## atpF, ATP synthase subunit b, Bacillus subtilis

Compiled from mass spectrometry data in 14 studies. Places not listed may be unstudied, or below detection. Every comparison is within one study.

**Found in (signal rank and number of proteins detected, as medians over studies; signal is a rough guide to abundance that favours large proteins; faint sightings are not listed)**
* cultured cells	#200 of 1600 (9 studies, middle half 120 to 210)
* pellicle biofilm	#350 of 2500 (1 study)
* spores	#310 of 1500 (2 studies, 290 to 330)
* spores and germinating cells	#650 of 1500 (1 study)

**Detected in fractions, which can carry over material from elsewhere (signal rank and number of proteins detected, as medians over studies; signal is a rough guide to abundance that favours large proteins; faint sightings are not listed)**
* cultured cells, cytosol	#130 of 1100 (1 study)
* cultured cells, soluble fraction	#270 of 1700 (1 study)

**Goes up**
* Bacillus subtilis 168 cells grown in LB; transition phase vs late exponential phase, wild type: 1.6x (n=4)

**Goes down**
* Bacillus subtilis PY79 wild-type cells; 3% ethanol (60 min) vs untreated: 1.6x (n=3)
* Bacillus subtilis PY79 cells with clean deletion of rsbRA-rsbS and all other stressosome components; 3% ethanol (60 min) vs untreated, in stressosome deletion strain: 2.3x (n=3)
* Bacillus subtilis PY79 cells with stop codons in rsbRA and rsbS and deletion of other stressosome components; 3% ethanol (60 min) vs untreated, in rsbRA/rsbS stop-codon strain: 2.7x (n=3)